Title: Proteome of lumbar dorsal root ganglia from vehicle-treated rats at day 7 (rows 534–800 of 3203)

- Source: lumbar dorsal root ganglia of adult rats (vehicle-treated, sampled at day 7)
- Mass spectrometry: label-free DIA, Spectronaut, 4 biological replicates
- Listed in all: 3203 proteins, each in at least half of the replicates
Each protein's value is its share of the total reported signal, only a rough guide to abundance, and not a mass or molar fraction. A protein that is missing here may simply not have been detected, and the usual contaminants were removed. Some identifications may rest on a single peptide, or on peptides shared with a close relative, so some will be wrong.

- Hba-a3 [Q63910] | 0.035%
- Rpl32 [P62912] | 0.035%
- Ppp2cb [P62716] | 0.035%
- Sfxn3 [Q9JHY2] | 0.035%
- Ndufv2 [P19234] | 0.035%
- Ctnna1 [Q5U302] | 0.035%
- Rpl8 [P62919] | 0.035%
- Psma4 [P21670] | 0.035%
- Maoa [P21396] | 0.035%
- Tpm4 [P09495] | 0.035%
- Cpq [Q6IRK9] | 0.035%
- Rps12 [Q6PDW1] | 0.035%
- Ap2m1 [P84092] | 0.035%
- Rrbp1 [F1M853] | 0.035%
- Sdha [Q920L2] | 0.035%
- Pcbp3 [Q6AY48] | 0.034%
- Macroh2a1 [Q02874] | 0.034%
- Endod1 [D3ZIP8] | 0.034%
- Cox7a2l [D3ZYX8] | 0.034%
- Wars [F8WFH8] | 0.034%
- Nars [F1LPV0] | 0.034%
- Hars [Q4QQV4] | 0.034%
- Rps3a [P49242] | 0.034%
- Copa [G3V6T1] | 0.034%
- Aars1 [P50475] | 0.034%
- Syncrip [M0R735] | 0.034%
- Acat2 [Q5XI22] | 0.034%
- Qars1 [Q66H61] | 0.034%
- Cnn3 [P37397] | 0.034%
- Cyb5r3 [P20070] | 0.033%
- Stxbp1 [P61765] | 0.033%
- Cpne6 [D4ACG7] | 0.033%
- Mapk1 [P63086] | 0.033%
- Ndufb5 [D4A565] | 0.033%
- Napa [P54921] | 0.033%
- Ap2b1 [P62944] | 0.033%
- Lcp1 [Q5XI38] | 0.033%
- Ndufs3 [D3ZG43] | 0.033%
- Cnbp [P62634] | 0.033%
- Rer1 [Q498C8] | 0.033%
- Ctnnb1 [A0A0G2JT93] | 0.033%
- Acat1 [P17764] | 0.033%
- Cotl1 [B0BNA5] | 0.033%
- Atp2a2 [P11507] | 0.033%
- Cisd1 [B0K020] | 0.033%
- Map6 [Q63560] | 0.033%
- Rab6a [A0A0H2UHP9] | 0.032%
- Cst3 [P14841] | 0.032%
- Aldh9a1 [A0A0G2JSI1] | 0.032%
- Ddost [Q641Y0] | 0.032%
- Gstm2 [P08010] | 0.032%
- Thy1 [P01830] | 0.032%
- Kif5c [P56536] | 0.032%
- Synm [G3V9G5] | 0.032%
- Atp2a1 [Q64578] | 0.032%
- Camk2b [F1LUE2] | 0.032%
- Ppa1 [F7EPH4] | 0.032%
- Ganab [D3ZAN3] | 0.032%
- Sncb [Q63754] | 0.032%
- Atp5mg [Q6PDU7] | 0.032%
- Add3 [Q62847] | 0.032%
- Cyc1 [D3ZFQ8] | 0.032%
- Dpp7 [Q9EPB1] | 0.032%
- Arglu1 [Q5BJT0] | 0.031%
- Psma1 [P18420] | 0.031%
- Utrn [G3V7L1] | 0.031%
- Rab1b [P10536] | 0.031%
- Armh3 [D3ZZE3] | 0.031%
- Pgrmc1 [P70580] | 0.031%
- Cox5b [P12075] | 0.031%
- Wdr1 [Q5RKI0] | 0.031%
- Vps35 [G3V8A5] | 0.031%
- Dlst [Q01205] | 0.031%
- Esyt1 [Q9Z1X1] | 0.031%
- Rps27 [Q71TY3] | 0.031%
- LOC100911361 [D4A6A2] | 0.031%
- Fdps [P05369] | 0.031%
- Psmb1 [Q6PDW4] | 0.031%
- Mapt [D4A1Q2] | 0.031%
- Uso1 [P41542] | 0.031%
- Tns1 [F1LN42] | 0.031%
- Tpm3 [Q63610] | 0.031%
- Mpp6 [B5DFE0] | 0.031%
- Igh-1a [P20761] | 0.031%
- Arpc5 [Q4KLF8] | 0.031%
- Skp1 [Q6PEC4] | 0.031%
- Lta4h [P30349] | 0.031%
- Dbnl [Q9JHL4] | 0.031%
- LOC100912618 [D3ZFY8] | 0.03%
- Eif3a [Q1JU68] | 0.03%
- Eci1 [P23965] | 0.03%
- Prkcsh [B1WC34] | 0.03%
- Rcn1 [D3ZUB0] | 0.03%
- Itgb1 [P49134] | 0.03%
- Glod4 [Q5I0D1] | 0.03%
- Abhd12 [Q6AYT7] | 0.03%
- Slc25a1 [P32089] | 0.03%
- Pygm [G3V8V3] | 0.03%
- Capns1 [Q64537] | 0.03%
- Igg-2a [P20760] | 0.03%
- Mag [P07722] | 0.03%
- Ank1 [D3Z9Z0] | 0.03%
- Atp5pb [P19511] | 0.03%
- Hmgb1 [P63159] | 0.03%
- Ak3 [Q6P2A5] | 0.03%
- Fscn1 [P85845] | 0.03%
- Idh3B [Q68FX0] | 0.03%
- Anp32b [Q9EST6] | 0.03%
- LOC100362738 [M0RD14] | 0.03%
- Rps5 [B0BN81] | 0.03%
- Rbmxl1/Rbmxrtl [D4AE41] | 0.03%
- Aldh1a1 [P51647] | 0.029%
- Usp14 [Q5U2N2] | 0.029%
- Gsta3 [P04904] | 0.029%
- Ehd4 [Q8R3Z7] | 0.029%
- Ktn1 [D4A4Z9] | 0.029%
- Capza1 [B2GUZ5] | 0.029%
- Sgcd [F1LYS7] | 0.029%
- Septin9 [Q9QZR6] | 0.029%
- Cfl2 [M0RC65] | 0.029%
- Tufm [P85834] | 0.029%
- Vtn [Q3KR94] | 0.029%
- Uggt1 [Q9JLA3] | 0.029%
- Ehd3 [Q8R491] | 0.029%
- Mgll [Q8R431] | 0.029%
- Pld3 [Q5FVH2] | 0.029%
- Snap91 [A0A0G2K0B6] | 0.029%
- Tax1bp3 [A0A1W2Q5Z6] | 0.029%
- Sorbs1 [F1M865] | 0.029%
- Dctn2 [Q6AYH5] | 0.028%
- Nsfl1c [O35987] | 0.028%
- Nudc [Q63525] | 0.028%
- Slc27a4 [G3V7V3] | 0.028%
- Capza2 [Q3T1K5] | 0.028%
- Pc [P52873] | 0.028%
- Tln2 [D3ZA84] | 0.028%
- Ncam1 [P13596] | 0.028%
- Sh3gl1 [O35964] | 0.028%
- Hspb8 [Q9EPX0] | 0.028%
- Sdhb [P21913] | 0.028%
- Pnp [P85973] | 0.028%
- Pa2g4 [Q6AYD3] | 0.028%
- Dnm1l [O35303] | 0.028%
- Rpl34 [P11250] | 0.028%
- Vwa1 [Q642A6] | 0.028%
- Serpinb9 [Q6AYF8] | 0.028%
- Mgst1 [P08011] | 0.028%
- Gnao1 [P59215] | 0.028%
- Ahsa1 [B0BN63] | 0.028%
- Auh [F1LU71] | 0.028%
- Septin7 [Q9WVC0] | 0.028%
- Anxa11 [Q5XI77] | 0.028%
- Npepps [F1M9V7] | 0.028%
- Dag1 [F1M8K0] | 0.028%
- Tmed10 [Q63584] | 0.028%
- Impa1 [F1M978] | 0.028%
- Slc25a11 [G3V6H5] | 0.028%
- Abhd14b [Q6DGG1] | 0.028%
- Kpnb1 [P52296] | 0.028%
- Ube2m [D3ZNQ6] | 0.028%
- Psma5 [Q6P9V6] | 0.027%
- M6pr [Q6AY20] | 0.027%
- Fkbp4 [Q9QVC8] | 0.027%
- Ap2a2 [P18484] | 0.027%
- F1LU03 (Uncharacterized protein) | 0.027%
- Pfdn4 [M0R5N4] | 0.027%
- Casc4 [D3ZW58] | 0.027%
- Eif4g1 [D3ZU13] | 0.027%
- Snrpd3 [M0R907] | 0.027%
- Tst [P24329] | 0.027%
- Sh3bgrl [B5DFD8] | 0.027%
- Apoa1 [P04639] | 0.027%
- Fbn1 [G3V9M6] | 0.026%
- Sub1 [Q63396] | 0.026%
- Pgm2l1 [D3Z955] | 0.026%
- Ldlr [P35952] | 0.026%
- Fetub [Q9QX79] | 0.026%
- Gars1 [Q5I0G4] | 0.026%
- Tars [A0A0G2K9V6] | 0.026%
- Otub1 [B2RYG6] | 0.026%
- Qdpr [P11348] | 0.026%
- Reep5 [B2RZ37] | 0.026%
- Nes [P21263] | 0.026%
- Acadvl [Q5M9H2] | 0.026%
- Dnm1 [P21575] | 0.026%
- Sntb1 [D3ZWC6] | 0.026%
- Vapb [Q9Z269] | 0.026%
- Hgs [Q9JJ50] | 0.026%
- Rplp2 [P02401] | 0.026%
- Psmc6 [G3V6W6] | 0.025%
- Myh14 [F1LNF0] | 0.025%
- Rps10 [P63326] | 0.025%
- Gsta4 [P14942] | 0.025%
- Srsf5 [Q09167] | 0.025%
- Ndufa13 [D3ZE15] | 0.025%
- Esd [B0BNE5] | 0.025%
- Anxa3 [P14669] | 0.025%
- Eif4a1 [Q6P3V8] | 0.025%
- Rps24 [P62850] | 0.025%
- Acy1a [Q6AYS7] | 0.025%
- Ybx1 [P62961] | 0.025%
- Ppp1ca [P62138] | 0.025%
- Suclg1 [P13086] | 0.025%
- Gc [Q68FY4] | 0.025%
- Aspn [Q5XIH1] | 0.025%
- Ckap4 [D3ZH41] | 0.025%
- Nudt3 [Q566C7] | 0.025%
- Ndufa8 [A0A0G2JVL6] | 0.025%
- Echs1 [P14604] | 0.025%
- Ostf1 [Q6P686] | 0.025%
- Itga7 [Q63258] | 0.025%
- Rpl19 [P84100] | 0.025%
- Cyb5a [P00173] | 0.025%
- Ola1 [A0JPJ7] | 0.025%
- Rsu1 [D4A8F2] | 0.025%
- Cox5a [P11240] | 0.025%
- Sars [A0A0G2JZG7] | 0.025%
- Slc3a2 [Q794F9] | 0.025%
- Tpp2 [Q64560] | 0.025%
- Psmb4 [G3V8U9] | 0.025%
- Ddx39b [Q63413] | 0.025%
- Rtcb [Q6AYT3] | 0.024%
- Tmed9 [Q5I0E7] | 0.024%
- Scn7a [F1LQQ7] | 0.024%
- Cadm3 [Q1WIM3] | 0.024%
- Cnpy2 [A0JN30] | 0.024%
- Pafah1b1 [P63004] | 0.024%
- Stt3b [B2RYD7] | 0.024%
- Matr3 [A0A0G2JSR7] | 0.024%
- Acot2 [O55171] | 0.024%
- Rab5c [B0BNK1] | 0.024%
- Ranbp1 [D4A2G9] | 0.024%
- Arl8b [Q66HA6] | 0.024%
- Dynlt3 [Q5XI90] | 0.024%
- Mapre3 [Q5XIT1] | 0.024%
- Atp5mk [Q9JJW3] | 0.024%
- Nono [Q5FVM4] | 0.024%
- Arvcf [B4F7F3] | 0.024%
- Cdc42 [Q8CFN2] | 0.024%
- Lap3 [Q68FS4] | 0.024%
- Ighm [A0A0G2K9Y0] | 0.024%
- Slc25a20 [P97521] | 0.024%
- Cfb [G3V615] | 0.024%
- Sec31a [Q9Z2Q1] | 0.024%
- Actr2 [Q5M7U6] | 0.024%
- Snrpd2 [B5DES0] | 0.024%
- Arf5 [P84083] | 0.024%
- Aspa [Q9R1T5] | 0.024%
- Nap1l1 [G3V6H9] | 0.023%
- Sri [B0BNJ1] | 0.023%
- Hrg [Q99PS8] | 0.023%
- Mcam [Q9EPF2] | 0.023%
- Pgm1 [Q499Q4] | 0.023%
- Ndufa12 [F1LXA0] | 0.023%
- Hprt1 [P27605] | 0.023%
- Psma6 [P60901] | 0.023%
- Akr7a2 [Q8CG45] | 0.023%
- Bcam [Q9ESS6] | 0.023%
- Cald1 [Q62736] | 0.023%
- Serbp1 [Q6AXS5] | 0.023%
- G3bp1 [D3ZYS7] | 0.023%
- Eno3 [P15429] | 0.023%
- Myh1 [F1LRV9] | 0.023%
- Plekhb1 [Q6AZ73] | 0.023%
- Atp5pd [P31399] | 0.023%
- Dnm3 [Q08877] | 0.023%
- Iqgap1 [G3V7Q7] | 0.023%